Soluble proteome of Mia40-overexpressing baker's yeast expressing Q97-GFP versus Q25-GFP

In a Saccharomyces cerevisiae strain overexpressing the mitochondrial import factor Mia40, GFP fused to either a long, aggregation-prone polyglutamine tract (Q97) or a short, soluble one (Q25) from human huntingtin was induced with galactose for 4.5 h. Only the NP-40-soluble fraction, filtered to remove aggregates, was measured.

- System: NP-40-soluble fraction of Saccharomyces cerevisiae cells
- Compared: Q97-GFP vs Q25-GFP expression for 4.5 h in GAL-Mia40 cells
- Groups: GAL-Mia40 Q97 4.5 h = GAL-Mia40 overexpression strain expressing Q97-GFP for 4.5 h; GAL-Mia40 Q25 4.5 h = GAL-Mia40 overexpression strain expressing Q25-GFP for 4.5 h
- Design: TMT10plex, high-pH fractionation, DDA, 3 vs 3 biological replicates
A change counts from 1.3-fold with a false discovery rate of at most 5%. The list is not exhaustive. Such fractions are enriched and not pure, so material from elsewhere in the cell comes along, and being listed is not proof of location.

Of 3526 proteins compared, 5 were higher and 5 lower in “GAL-Mia40 Q97 4.5 h” than in “GAL-Mia40 Q25 4.5 h”.

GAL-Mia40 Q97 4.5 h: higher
Heat shock protein SSA4 (SSA4): 2x, 3/3 agree; Cell wall mannoprotein HSP150 (HSP150): 1.8x, 3/3 agree; Heat shock protein SSA2 (SSA2): 1.4x, 3/3 agree; Hsp70 nucleotide exchange factor FES1 (FES1): 1.4x, 3/3 agree; Aminomethyltransferase, mitochondrial (GCV1): 1.3x, 3/3 agree.

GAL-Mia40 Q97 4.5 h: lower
Histone H4 (HHF1): 1.6x, 3/3 agree; Histone H1 (HHO1): 1.6x, 3/3 agree; Histone H3 (HHT1): 1.5x, 3/3 agree; Histone H2A.1 (HTA1): 1.4x, 3/3 agree; Histone H2B.1 (HTB1): 1.4x, 3/3 agree.

Most proteins raised with Q97 belong to the heat-shock response: the Hsp70s SSA4 and SSA2, their nucleotide exchange factor FES1, and the stress-induced cell-wall protein HSP150. All core histones and histone H1 are lower in the soluble fraction; since insoluble material was discarded, this may reflect altered solubility rather than lower total amounts.